== Gallus gallus Mitochondrial ribosomal protein L1 (MRPL1) ==

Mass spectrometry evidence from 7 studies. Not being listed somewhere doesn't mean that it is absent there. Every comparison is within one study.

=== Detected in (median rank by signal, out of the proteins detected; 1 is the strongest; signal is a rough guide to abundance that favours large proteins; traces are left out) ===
- midbrain [#1600 of 5800 (1 study)]
- DT40 cells [#1600 of 4100 (1 study)]
- liver [#1900 of 5300 (1 study)]
- chondrogenic micromass culture [#2400 of 5900 (1 study)]
- bursa of Fabricius (Gallus gallus with Reticuloendotheliosis virus) [#3100 of 5600 (1 study)]
- brain [#3500 of 6300 (1 study)]

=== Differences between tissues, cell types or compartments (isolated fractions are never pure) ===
- migrasomes (trypsin) vs cell body, in Gallus gallus embryo cells: 2.5x higher (n=2)